Proteome of human OCI-AML3 acute myeloid leukemia cells (trypsin digest) [1-309 of 4331]

OCI-AML3 is a human acute myeloid leukemia cell line. Whole cells from steady-state culture were lysed and digested with LysC and trypsin. The study combines sequencing-derived custom protein databases with mass spectrometry to uncover protein variants and non-canonical products.

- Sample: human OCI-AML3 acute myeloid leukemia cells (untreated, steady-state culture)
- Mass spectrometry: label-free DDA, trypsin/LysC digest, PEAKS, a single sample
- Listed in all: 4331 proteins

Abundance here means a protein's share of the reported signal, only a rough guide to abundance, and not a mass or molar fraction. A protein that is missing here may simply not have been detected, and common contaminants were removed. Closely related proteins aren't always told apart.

- H4C1; 3.2%
- VIM; 1.6%
- HSPA8; 1.2%
- EEF2; 1.1%
- NCL; 1.1%
- PGK1; 0.98%
- PFN1; 0.95%
- P4HB; 0.94%
- HNRNPA2B1; 0.94%
- HSP90AB1; 0.9%
- MYH9; 0.86%
- HSPD1; 0.85%
- LDHB; 0.83%
- H1-5; 0.77%
- FLNA; 0.72%
- PRKDC; 0.68%
- MSN; 0.64%
- CFL1; 0.64%
- EEF1A1; 0.62%
- ATP5F1B; 0.61%
- FASN; 0.59%
- CORO1A; 0.57%
- CCT8; 0.54%
- RPL7A; 0.53%
- HSPE1; 0.52%
- RPS3A; 0.51%
- HSPA9; 0.47%
- HSP90AA1; 0.47%
- YWHAE; 0.46%
- RPL6; 0.46%
- TAGLN2; 0.43%
- LDHA; 0.43%
- CLTC; 0.42%
- HSPA5; 0.42%
- TUBB; 0.42%
- RPL4; 0.42%
- XRCC6; 0.41%
- RPS8; 0.41%
- MDH2; 0.39%
- RPS3; 0.38%
- LMNB1; 0.38%
- HNRNPA3; 0.37%
- HSP90B1; 0.36%
- ANXA2; 0.36%
- CLIC1; 0.36%
- HNRNPM; 0.36%
- RPL7; 0.36%
- RPS18; 0.36%
- PTPRC; 0.35%
- EPRS1; 0.34%
- ITGB2; 0.34%
- PDIA3; 0.33%
- XRCC5; 0.32%
- DHX9; 0.32%
- LMNA; 0.32%
- TPI1; 0.32%
- FKBP4; 0.32%
- RPSA; 0.32%
- CANX; 0.3%
- RPS20; 0.3%
- RPLP2; 0.29%
- RAN; 0.29%
- RPS2; 0.29%
- HNRNPA1; 0.29%
- YBX1; 0.28%
- YWHAB; 0.28%
- CCT2; 0.27%
- CALR; 0.27%
- CDC37; 0.26%
- PPIB; 0.26%
- IMPDH2; 0.26%
- MIF; 0.26%
- RPL3; 0.26%
- RNH1; 0.26%
- PARK7; 0.26%
- TLN1; 0.26%
- HNRNPL; 0.26%
- PARP1; 0.25%
- HADHA; 0.25%
- RPL13; 0.25%
- RPS14; 0.24%
- ARHGDIB; 0.24%
- TKT; 0.24%
- PRDX1; 0.23%
- RPS19; 0.23%
- KPNB1; 0.23%
- LGALS1; 0.23%
- EEF1G; 0.23%
- KHSRP; 0.23%
- ENO1; 0.23%
- FABP5; 0.23%
- PDIA4; 0.23%
- RPL23A; 0.22%
- MTHFD1; 0.22%
- RPS16; 0.22%
- UBA1; 0.22%
- TCP1; 0.22%
- RPL8; 0.22%
- CA2; 0.21%
- PEBP1; 0.21%
- RPL27; 0.21%
- RACK1; 0.21%
- TARS1; 0.21%
- RPS12; 0.21%
- TUFM; 0.21%
- MYO9B; 0.2%
- BASP1; 0.2%
- RPL5; 0.2%
- AARS1; 0.2%
- DDX5; 0.2%
- GSTP1; 0.2%
- TALDO1; 0.2%
- SSB; 0.19%
- SRSF3; 0.19%
- PHGDH; 0.19%
- RPS25; 0.19%
- APEX1; 0.19%
- ACLY; 0.19%
- HNRNPF; 0.18%
- RPL27A; 0.18%
- CAT; 0.18%
- RPS7; 0.18%
- HSPA1A; 0.18%
- RPL14; 0.18%
- PRDX6; 0.18%
- GLO1; 0.17%
- PSME1; 0.17%
- HMGB2; 0.17%
- RPL31; 0.17%
- HNRNPAB; 0.17%
- SOD1; 0.17%
- PSMA6; 0.17%
- PHB2; 0.17%
- RPS13; 0.17%
- PSMA1; 0.17%
- VCP; 0.16%
- AHCY; 0.16%
- TRIM28; 0.16%
- PPP2R1A; 0.16%
- CCT4; 0.16%
- PGAM1; 0.16%
- RPL10A; 0.16%
- RPL18; 0.16%
- PYGL; 0.16%
- NME1; 0.16%
- HADHB; 0.16%
- CCT7; 0.16%
- PCNA; 0.16%
- CALM2; 0.16%
- HNRNPUL2; 0.15%
- SUB1; 0.15%
- RPL21; 0.15%
- LRPPRC; 0.15%
- LCP1; 0.15%
- CCT6A; 0.15%
- FUS; 0.15%
- VDAC1; 0.15%
- RPL29; 0.15%
- RPL15; 0.15%
- PTBP1; 0.15%
- IQGAP1; 0.15%
- S100A11; 0.15%
- RPS9; 0.15%
- PTGES3; 0.15%
- MCM4; 0.14%
- RPS6; 0.14%
- WARS1; 0.14%
- RPL10; 0.14%
- CES1; 0.14%
- RPS5; 0.14%
- ACAT1; 0.14%
- YWHAZ; 0.13%
- SND1; 0.13%
- EIF3A; 0.13%
- RPL12; 0.13%
- DDX21; 0.13%
- HSPA4; 0.13%
- ANP32B; 0.13%
- DYNC1H1; 0.13%
- MCM6; 0.13%
- PCBP1; 0.13%
- EEF1B2; 0.13%
- RPL22; 0.13%
- ATIC; 0.13%
- LAP3; 0.12%
- ITGAL; 0.12%
- MCM5; 0.12%
- MATR3; 0.12%
- RPL23; 0.12%
- ARPC3; 0.12%
- MDH1; 0.12%
- EIF4A1; 0.12%
- RPS11; 0.12%
- RPL30; 0.12%
- DPYSL2; 0.12%
- YARS1; 0.12%
- NOP56; 0.12%
- CAPZB; 0.12%
- GDI2; 0.12%
- RPS4X; 0.12%
- GART; 0.12%
- RPL11; 0.12%
- ARHGDIA; 0.11%
- CD44; 0.11%
- ITGA5; 0.11%
- COPA; 0.11%
- VARS1; 0.11%
- RPS15A; 0.11%
- RPL19; 0.11%
- KHDRBS1; 0.11%
- RPL34; 0.11%
- G3BP1; 0.11%
- ACTR3; 0.11%
- INPP5D; 0.11%
- STMN1; 0.11%
- IDH1; 0.1%
- WDR1; 0.1%
- RNPEP; 0.1%
- YWHAG; 0.1%
- RPS28; 0.1%
- IDH2; 0.1%
- CBX3; 0.1%
- CAPZA1; 0.1%
- SNRPD3; 0.1%
- NUDC; 0.1%
- GRB2; 0.1%
- PHB1; 0.1%
- PDIA6; 0.1%
- RUVBL2; 0.1%
- NNT; 0.099%
- CAPG; 0.098%
- RSL1D1; 0.098%
- RPS26; 0.098%
- SNRNP200; 0.098%
- PRDX3; 0.098%
- MCM7; 0.098%
- RAB7A; 0.097%
- ARPC1B; 0.097%
- PRPF8; 0.096%
- MRC2; 0.096%
- RPL13A; 0.096%
- IARS1; 0.096%
- RAC2; 0.096%
- PPM1G; 0.095%
- SNRPD2; 0.094%
- C1QBP; 0.094%
- EIF2S2; 0.093%
- YWHAQ; 0.092%
- CKAP4; 0.091%
- PSMA5; 0.091%
- PRKCSH; 0.091%
- LARS1; 0.089%
- RPL9; 0.089%
- TRAP1; 0.089%
- CTSG; 0.088%
- ARPC2; 0.088%
- MNDA; 0.088%
- KARS1; 0.087%
- SF3A1; 0.087%
- DARS1; 0.086%
- CCAR2; 0.086%
- EFTUD2; 0.086%
- SRSF7; 0.086%
- DEK; 0.086%
- PSAT1; 0.085%
- RPN1; 0.085%
- ERH; 0.085%
- LASP1; 0.084%
- NSF; 0.084%
- GARS1; 0.083%
- PPA1; 0.083%
- ALDOA; 0.083%
- TPP2; 0.082%
- RPL35; 0.082%
- NARS1; 0.081%
- CACYBP; 0.081%
- TCERG1; 0.08%
- ANP32A; 0.08%
- EIF2S1; 0.08%
- SF3B1; 0.08%
- ERP29; 0.078%
- PRDX2; 0.078%
- SPN; 0.077%
- RBMX; 0.077%
- IFI16; 0.077%
- NUCKS1; 0.076%
- DECR1; 0.076%
- PDCD6IP; 0.075%
- RPLP0; 0.075%
- TXNDC5; 0.075%
- SNRPB; 0.075%
- SF3B3; 0.075%
- PRPF19; 0.075%
- SLC25A3; 0.075%
- SH3BGRL3; 0.074%
- ELAVL1; 0.074%
- NOP58; 0.073%
- PPIA; 0.073%
- CS; 0.072%
- TUBB4B; 0.072%
- RCC2; 0.072%
- ATP5PB; 0.072%
- S100A6; 0.071%
- MCM2; 0.071%
- ETFB; 0.07%
- TOP1; 0.07%
- LBR; 0.07%
- RPL37A; 0.07%
- EIF4A3; 0.069%

Vimentin ranks second, just behind histone H4, in these cells. Leukocyte markers CD45 (PTPRC) and integrin beta-2 (ITGB2) are detected among the more abundant proteins, together with coronin-1A.